Mycobacterium tuberculosis Putative phthiocerol dimycocerosate transporter LppX (lppX) [P9WK65]

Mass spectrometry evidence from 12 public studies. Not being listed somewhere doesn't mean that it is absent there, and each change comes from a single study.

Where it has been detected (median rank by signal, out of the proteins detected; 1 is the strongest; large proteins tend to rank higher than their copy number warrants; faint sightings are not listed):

cultured cells: rank 360 of 2000 (11 studies, middle half 250 to 550)

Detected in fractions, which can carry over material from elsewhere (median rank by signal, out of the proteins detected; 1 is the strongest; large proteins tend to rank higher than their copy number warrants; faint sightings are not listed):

cultured cells, culture medium: rank 110 of 730 (1 study)

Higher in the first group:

culture filtrate of Mycobacterium tuberculosis clinical isolate S169 cultures; acid stress pH 4.5 vs pH 6.5: 5.9x (n=3)